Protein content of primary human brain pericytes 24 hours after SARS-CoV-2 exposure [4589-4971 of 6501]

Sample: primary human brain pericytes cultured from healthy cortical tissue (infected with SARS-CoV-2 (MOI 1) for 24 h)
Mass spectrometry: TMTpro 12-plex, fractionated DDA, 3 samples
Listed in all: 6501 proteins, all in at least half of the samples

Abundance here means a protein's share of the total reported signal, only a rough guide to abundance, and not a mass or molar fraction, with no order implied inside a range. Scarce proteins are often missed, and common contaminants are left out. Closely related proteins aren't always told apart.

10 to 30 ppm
Gene name	Name
ABHD4	(Lyso)-N-acylphosphatidylethanolamine lipase
ACTN2	Alpha-actinin-2
AGA	N(4)-(beta-N-acetylglucosaminyl)-L-asparaginase
AGFG2	Arf-GAP domain and FG repeat-containing protein 2
AK6	Adenylate kinase isoenzyme 6
AKAP17A	A-kinase anchor protein 17A
AMPD3	AMP deaminase 3
AP5Z1	AP-5 complex subunit zeta-1
ARHGEF10L	Rho guanine nucleotide exchange factor 10-like protein
ASPM	Abnormal spindle-like microcephaly-associated protein
ATP6V0A2	V-type proton ATPase 116 kDa subunit a 2
ATPAF2	ATP synthase mitochondrial F1 complex assembly factor 2
BAIAP2L1	BAR/IMD domain-containing adapter protein 2-like 1
BNIP3	BCL2/adenovirus E1B 19 kDa protein-interacting protein 3
BORCS5	BLOC-1-related complex subunit 5
BPGM	Bisphosphoglycerate mutase
BPTF	Nucleosome-remodeling factor subunit BPTF
BSDC1	BSD domain-containing protein 1
BTN3A2	Butyrophilin subfamily 3 member A2
CAMSAP1	Calmodulin-regulated spectrin-associated protein 1
CCNY	Cyclin-Y
CDC40	Pre-mRNA-processing factor 17
CERS5	Ceramide synthase 5
CHEK2	Serine/threonine-protein kinase Chk2
CHST3	Carbohydrate sulfotransferase 3
CKS1B	Cyclin-dependent kinases regulatory subunit 1
CLP1	Polyribonucleotide 5'-hydroxyl-kinase Clp1
CNOT10	CCR4-NOT transcription complex subunit 10
COPZ2	Coatomer subunit zeta-2
COX11	Cytochrome c oxidase assembly protein COX11, mitochondrial
COX16	Cytochrome c oxidase assembly protein COX16 homolog, mitochondrial
CRIP2	Cysteine-rich protein 2
CRYAB	Alpha-crystallin B chain
CSRP2	Cysteine and glycine-rich protein 2
CTDSPL2	CTD small phosphatase-like protein 2
CUSTOS	Protein CUSTOS
DAXX	Death domain-associated protein 6
DCAF11	DDB1- and CUL4-associated factor 11
DCAKD	Dephospho-CoA kinase domain-containing protein
DCUN1D4	DCN1-like protein 4
DHX58	ATP-dependent RNA helicase DHX58
DIPK2A	Divergent protein kinase domain 2A
DMAC2	Distal membrane-arm assembly complex protein 2
DMXL1	DmX-like protein 1
DOCK1	Dedicator of cytokinesis protein 1
DOCK9	Dedicator of cytokinesis protein 9
DTNBP1	Dysbindin
E2F5	Transcription factor E2F5
ELOVL1	Very long chain fatty acid elongase 1
ENGASE	Cytosolic endo-beta-N-acetylglucosaminidase
ERCC4	DNA repair endonuclease XPF
FAM186B	Protein FAM186B
FBXL8	F-box/LRR-repeat protein 8
FBXO22	F-box only protein 22
FER	Tyrosine-protein kinase Fer
FNBP4	Formin-binding protein 4
FUT11	GDP-fucose protein O-fucosyltransferase 4
FUT8	Alpha-(1,6)-fucosyltransferase
GAS6	Growth arrest-specific protein 6
GEMIN6	Gem-associated protein 6
GK3	Glycerol kinase 3
GLCE	D-glucuronyl C5-epimerase
GLMP	Glycosylated lysosomal membrane protein
GPAA1	GPI-anchor transamidase component GPAA1
GPATCH1	G patch domain-containing protein 1
GPN1	GPN-loop GTPase 1
GPR107	Protein GPR107
GSTA4	Glutathione S-transferase A4
GTF3C2	General transcription factor 3C polypeptide 2
HDAC3	Histone deacetylase 3
HOMER3	Homer protein homolog 3
HSPA12A	Heat shock 70 kDa protein 12A
IFT172	Intraflagellar transport protein 172 homolog
IGF1R	Insulin-like growth factor 1 receptor
IPO13	Importin-13
IRF2	Interferon regulatory factor 2
JMJD6	Bifunctional arginine demethylase and lysyl-hydroxylase JMJD6
KANK1	KN motif and ankyrin repeat domain-containing protein 1
KCNMA1	Calcium-activated potassium channel subunit alpha-1
KCTD5	BTB/POZ domain-containing protein KCTD5
KDM2A	Lysine-specific demethylase 2A
KIDINS220	Kinase D-interacting substrate of 220 kDa
L2HGDH	L-2-hydroxyglutarate dehydrogenase, mitochondrial
LHPP	Phospholysine phosphohistidine inorganic pyrophosphate phosphatase
LIAS	Lipoyl synthase, mitochondrial
LMBR1	Limb region 1 protein homolog
LSM1	U6 snRNA-associated Sm-like protein LSm1
MAFG	Transcription factor MafG
MAPK7	Mitogen-activated protein kinase 7
MAPKAPK3	MAP kinase-activated protein kinase 3
MARF1	Meiosis regulator and mRNA stability factor 1
MCAT	Malonyl-CoA-acyl carrier protein transacylase, mitochondrial
MCUB	Calcium uniporter regulatory subunit MCUb, mitochondrial
MELTF	Melanotransferrin
Mgu	Uroporphyrinogen-III synthase
MLST8	Target of rapamycin complex subunit LST8
MOCS3	Adenylyltransferase and sulfurtransferase MOCS3
MOSPD2	Motile sperm domain-containing protein 2
MRPL35	Large ribosomal subunit protein bL35m
MRPS10	Small ribosomal subunit protein uS10m
MRPS14	Small ribosomal subunit protein uS14m
MT-ND5	NADH-ubiquinone oxidoreductase chain 5
MT1E	Metallothionein-1E
MVK	Mevalonate kinase
MYADM	Myeloid-associated differentiation marker
MYL9	Myosin regulatory light polypeptide 9
NAA35	N-alpha-acetyltransferase 35, NatC auxiliary subunit
NFIB	Nuclear factor 1 B-type
NFIL3	Nuclear factor interleukin-3-regulated protein
NFIX	Nuclear factor 1 X-type
NFYB	Nuclear transcription factor Y subunit beta
NOM1	Nucleolar MIF4G domain-containing protein 1
NSUN4	5-cytosine rRNA methyltransferase NSUN4
NTMT1	N-terminal Xaa-Pro-Lys N-methyltransferase 1
NUDT19	Acyl-coenzyme A diphosphatase NUDT19
OAS1	2'-5'-oligoadenylate synthase 1
OFD1	Centriole and centriolar satellite protein OFD1
OPLAH	5-oxoprolinase
OSBPL7	Oxysterol-binding protein-related protein 7
PAAF1	Proteasomal ATPase-associated factor 1
PARS2	Probable proline--tRNA ligase, mitochondrial
PATL1	Protein PAT1 homolog 1
PDE6D	Retinal rod rhodopsin-sensitive cGMP 3',5'-cyclic phosphodiesterase subunit delta
PEAK1	Inactive tyrosine-protein kinase PEAK1
PEX16	Peroxisomal membrane protein PEX16
PEX6	Peroxisomal ATPase PEX6
PGM2L1	Glucose 1,6-bisphosphate synthase
PHF14	PHD finger protein 14
PHF2	Lysine-specific demethylase PHF2
PIP4K2C	Phosphatidylinositol 5-phosphate 4-kinase type-2 gamma
PITPNM1	Membrane-associated phosphatidylinositol transfer protein 1
PLA2G4A	Cytosolic phospholipase A2
PLSCR3	Phospholipid scramblase 3
POLR2G	DNA-directed RNA polymerase II subunit RPB7
PPP4C	Serine/threonine-protein phosphatase 4 catalytic subunit
PRDM2	PR domain zinc finger protein 2
PRKD1	Serine/threonine-protein kinase D1
PRPSAP1	Phosphoribosyl pyrophosphate synthase-associated protein 1
PRR12	Proline-rich protein 12
PRUNE1	Exopolyphosphatase PRUNE1
PTPMT1	Phosphatidylglycerophosphatase and protein-tyrosine phosphatase 1
PUM2	Pumilio homolog 2
RABEPK	Rab9 effector protein with kelch motifs
RASA3	Ras GTPase-activating protein 3
RBM45	RNA-binding protein 45
RBM7	RNA-binding protein 7
REEP6	Receptor expression-enhancing protein 6
RFX5	DNA-binding protein RFX5
RGS10	Regulator of G-protein signaling 10
RND3	Rho-related GTP-binding protein RhoE
RNF123	E3 ubiquitin-protein ligase RNF123
ROR1	Inactive tyrosine-protein kinase transmembrane receptor ROR1
SCAF8	SR-related and CTD-associated factor 8
SCYL2	SCY1-like protein 2
SDE2	Splicing regulator SDE2
SELENOM	Selenoprotein M
SETD2	Histone-lysine N-methyltransferase SETD2
SH3BP2	SH3 domain-binding protein 2
SHROOM3	Protein Shroom3
SIDT2	SID1 transmembrane family member 2
SLC17A5	Sialin
SLC2A3	Solute carrier family 2, facilitated glucose transporter member 3
SLC2A6	Solute carrier family 2, facilitated glucose transporter member 6
SLX9	Ribosome biogenesis protein SLX9 homolog
SMDT1	Essential MCU regulator, mitochondrial
SNX29	Sorting nexin-29
SNX7	Sorting nexin-7
STK3	Serine/threonine-protein kinase 3
SURF2	Surfeit locus protein 2
SUSD2	Sushi domain-containing protein 2
SYNC	Syncoilin
SZRD1	SUZ RNA-binding domain-containing
TBXAS1	Thromboxane-A synthase
TLR2	Toll-like receptor 2
TMBIM6	Bax inhibitor 1
TMEM104	Transmembrane protein 104
TMEM237	Transmembrane protein 237
TMEM41B	Transmembrane protein 41B
TMEM9	Proton-transporting V-type ATPase complex assembly regulator TMEM9
TNFAIP8L3	Tumor necrosis factor alpha-induced protein 8-like protein 3
TNRC6B	Trinucleotide repeat-containing gene 6B protein
TOMM40L	Mitochondrial import receptor subunit TOM40B
TRABD	TraB domain-containing protein
TRAF2	TNF receptor-associated factor 2
TREX1	Three-prime repair exonuclease 1
TRIM26	Tripartite motif-containing protein 26
TSPAN6	Tetraspanin-6
UBE2D1	Ubiquitin-conjugating enzyme E2 D1
UBTD1	Ubiquitin domain-containing protein 1
UCKL1	Uridine-cytidine kinase-like 1
UHRF1	E3 ubiquitin-protein ligase UHRF1
UNC119B	Protein unc-119 homolog B
USP48	Ubiquitin carboxyl-terminal hydrolase 48
VAMP8	Vesicle-associated membrane protein 8
VANGL1	Vang-like protein 1
VPS13D	Intermembrane lipid transfer protein VPS13D
VRK2	Serine/threonine-protein kinase VRK2
WDR45B	WD repeat domain phosphoinositide-interacting protein 3
YIPF3	Protein YIPF3
ZDHHC20	Palmitoyltransferase ZDHHC20
ZEB1	Zinc finger E-box-binding homeobox 1
ZNF830	Zinc finger protein 830

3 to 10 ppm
Gene	Name
AAR2	Protein AAR2 homolog
ABCA1	Phospholipid-transporting ATPase ABCA1
ABCC2	ATP-binding cassette sub-family C member 2
ABRAXAS1	BRCA1-A complex subunit Abraxas 1
ACADS	Short-chain specific acyl-CoA dehydrogenase, mitochondrial
ACAP1	Arf-GAP with coiled-coil, ANK repeat and PH domain-containing protein 1
ACYP2	Acylphosphatase-2
AGPAT5	1-acyl-sn-glycerol-3-phosphate acyltransferase epsilon
ANKRD28	Serine/threonine-protein phosphatase 6 regulatory ankyrin repeat subunit A
APBB1	Amyloid beta precursor protein binding family B member 1
APBB2	Amyloid beta precursor protein binding family B member 2
ARL14EP	ARL14 effector protein
ARL6	ADP-ribosylation factor-like protein 6
AZGP1	Zinc-alpha-2-glycoprotein
BAZ1A	Bromodomain adjacent to zinc finger domain protein 1A
BNIP3L	BCL2/adenovirus E1B 19 kDa protein-interacting protein 3-like
BRMS1L	Breast cancer metastasis-suppressor 1-like protein
BUD13	BUD13 homolog
BUD31	Protein BUD31 homolog
C1orf174	UPF0688 protein C1orf174
C1RL	Complement C1r subcomponent-like protein
C6orf120	UPF0669 protein C6orf120
CA5B	Carbonic anhydrase 5B, mitochondrial
CASC3	Protein CASC3
CDK6	Cyclin-dependent kinase 6
CDKAL1	Threonylcarbamoyladenosine tRNA methylthiotransferase
CHRAC1	Chromatin accessibility complex protein 1
CKAP2	Cytoskeleton-associated protein 2
CNR1	Cannabinoid receptor 1
COMMD8	COMM domain-containing protein 8
COQ3	Ubiquinone biosynthesis O-methyltransferase, mitochondrial
CORO2B	Coronin-2B
CORO7	Coronin-7
CSNK1G3	Casein kinase I isoform gamma-3
CTSS	Cathepsin S
CTU2	Cytoplasmic tRNA 2-thiolation protein 2
DENND4A	C-myc promoter-binding protein
DGCR8	Microprocessor complex subunit DGCR8
DHX57	Putative ATP-dependent RNA helicase DHX57
DPYD	Dihydropyrimidine dehydrogenase [NADP(+)]
ELF1	ETS-related transcription factor Elf-1
ELOVL5	Very long chain fatty acid elongase 5
EMP2	Epithelial membrane protein 2
EMP3	Epithelial membrane protein 3
EP400	E1A-binding protein p400
ERAL1	GTPase Era, mitochondrial
F3	Tissue factor
FAM136A	Protein FAM136A
FARP2	FERM, ARHGEF and pleckstrin domain-containing protein 2
FBLN2	Fibulin-2
FMC1	Protein FMC1 homolog
GMEB2	Glucocorticoid modulatory element-binding protein 2
GMPR	GMP reductase 1
GNL3L	Guanine nucleotide-binding protein-like 3-like protein
GSK3A	Glycogen synthase kinase-3 alpha
GSTT2B	Glutathione S-transferase theta-2B
HAUS6	HAUS augmin-like complex subunit 6
HFE	Hereditary hemochromatosis protein
HSDL1	Inactive hydroxysteroid dehydrogenase-like protein 1
IGFBP2	Insulin-like growth factor-binding protein 2
IL18R1	Interleukin-18 receptor 1
IPO8	Importin-8
IQGAP2	Ras GTPase-activating-like protein IQGAP2
IREB2	Iron-responsive element-binding protein 2
ITPKC	Inositol-trisphosphate 3-kinase C
KCTD10	BTB/POZ domain-containing adapter for CUL3-mediated RhoA degradation protein 3
KHDC4	KH homology domain-containing protein 4
LETMD1	LETM1 domain-containing protein 1
LPCAT4	Lysophospholipid acyltransferase LPCAT4
LRCH3	DISP complex protein LRCH3
LRRC14	Leucine-rich repeat-containing protein 14
LTBR	Tumor necrosis factor receptor superfamily member 3
LTN1	E3 ubiquitin-protein ligase listerin
LZTR1	Leucine-zipper-like transcriptional regulator 1
MALSU1	Mitochondrial assembly of ribosomal large subunit protein 1
MAP3K6	Mitogen-activated protein kinase kinase kinase 6
MAP4K5	Mitogen-activated protein kinase kinase kinase kinase 5
MAPK4	Mitogen-activated protein kinase 4
MAZ	Myc-associated zinc finger protein
MBD1	Methyl-CpG-binding domain protein 1
MED16	Mediator of RNA polymerase II transcription subunit 16
MGST2	Microsomal glutathione S-transferase 2
MIF4GD	MIF4G domain-containing protein
MOCS2	Molybdopterin synthase catalytic subunit
MPC2	Mitochondrial pyruvate carrier 2
MPP1	55 kDa erythrocyte membrane protein
MT-CO3	Cytochrome c oxidase subunit 3
MTNAP1	Mitochondrial nucleoid-associated protein 1
NADSYN1	Glutamine-dependent NAD(+) synthetase
NDUFAF5	Arginine-hydroxylase NDUFAF5, mitochondrial
NEDD1	Protein NEDD1
NFKBIA	NF-kappa-B inhibitor alpha
NGRN	Neugrin
NLRC4	NLR family CARD domain-containing protein 4
NOTCH3	Neurogenic locus notch homolog protein 3
NRF1	Nuclear respiratory factor 1
NUBP2	Cytosolic Fe-S cluster assembly factor NUBP2
NUP42	Nucleoporin NUP42
ODF2	Outer dense fiber protein 2
ORMDL2	ORM1-like protein 2
OSBPL1A	Oxysterol-binding protein-related protein 1
OSBPL2	Oxysterol-binding protein-related protein 2
OSGEP	tRNA N6-adenosine threonylcarbamoyltransferase
OSTM1	Osteopetrosis-associated transmembrane protein 1
PANX1	Pannexin-1
PBX1	Pre-B-cell leukemia transcription factor 1
PET100	Protein PET100 homolog, mitochondrial
PEX1	Peroxisomal ATPase PEX1
PEX11A	Peroxisomal membrane protein 11A
PI4K2B	Phosphatidylinositol 4-kinase type 2-beta
PKD2	Polycystin-2
POLB	DNA polymerase beta
POLR3C	DNA-directed RNA polymerase III subunit RPC3
PPP1R13L	RelA-associated inhibitor
PPP1R3A	Protein phosphatase 1 regulatory subunit 3A
PPP2R5C	Serine/threonine-protein phosphatase 2A 56 kDa regulatory subunit gamma isoform
PRC1	Protein regulator of cytokinesis 1
PRKCI	Protein kinase C iota type
RAB2B	Ras-related protein Rab-2B
RAPGEF6	Rap guanine nucleotide exchange factor 6
RCOR3	REST corepressor 3
RELL1	RELT-like protein 1
RILPL1	RILP-like protein 1
RLIG1	RNA ligase 1
RNASET2	Ribonuclease T2
RNF170	E3 ubiquitin-protein ligase RNF170
RPS19BP1	Active regulator of SIRT1
RUFY2	RUN and FYVE domain-containing protein 2
RXRA	Retinoic acid receptor RXR-alpha
SAA1	Serum amyloid A-1 protein
SAAL1	Protein SAAL1
SEC11C	Signal peptidase complex catalytic subunit SEC11C
SKA1	SKA complex subunit 1
SLBP	Histone RNA hairpin-binding protein
SLC27A3	Long-chain fatty acid transport protein 3
SMC6	Structural maintenance of chromosomes protein 6
SNTB1	Beta-1-syntrophin
SP1	Transcription factor Sp1
SPNS1	Protein spinster homolog 1
SPTBN2	Spectrin beta chain, non-erythrocytic 2
SQLE	Squalene monooxygenase
SSH3	Protein phosphatase Slingshot homolog 3
STAMBPL1	AMSH-like protease
SURF1	Surfeit locus protein 1
SUSD5	Sushi domain-containing protein 5
TACC2	Transforming acidic coiled-coil-containing protein 2
TBC1D17	TBC1 domain family member 17
TBX3	T-box transcription factor TBX3
TCHP	Trichoplein keratin filament-binding protein
TENM3	Teneurin-3
TFAP4	Transcription factor AP-4
TGFB1	Transforming growth factor beta-1 proprotein
TIMM10	Mitochondrial import inner membrane translocase subunit Tim10
TMEM160	Transmembrane protein 160
TMEM161A	Transmembrane protein 161A
TMEM223	Transmembrane protein 223
TMEM9B	Transmembrane protein 9B
TMLHE	Trimethyllysine dioxygenase, mitochondrial
TOM1L1	TOM1-like protein 1
TRAPPC10	Trafficking protein particle complex subunit 10
TRIM5	Tripartite motif-containing protein 5
TRPM4	Transient receptor potential cation channel subfamily M member 4
TRPT1	tRNA 2'-phosphotransferase 1
TSPAN9	Tetraspanin-9
TTC28	Tetratricopeptide repeat protein 28
TYK2	Non-receptor tyrosine-protein kinase TYK2
UAP1L1	UDP-N-acetylhexosamine pyrophosphorylase-like protein 1
UBASH3B	Ubiquitin-associated and SH3 domain-containing protein B
UBE2J1	Ubiquitin-conjugating enzyme E2 J1
UEVLD	Ubiquitin-conjugating enzyme E2 variant 3
UNC5B	Netrin receptor UNC5B
USF1	Upstream stimulatory factor 1
VMA21	Vacuolar ATPase assembly integral membrane protein VMA21
WAC	WW domain-containing adapter protein with coiled-coil
WDR20	WD repeat-containing protein 20
WNT5B	Protein Wnt-5b
YBEY	Endoribonuclease YbeY
ZFYVE1	Zinc finger FYVE domain-containing protein 1
ZFYVE16	Zinc finger FYVE domain-containing protein 16
ZNF24	Zinc finger protein 24
ZNRD2	Protein ZNRD2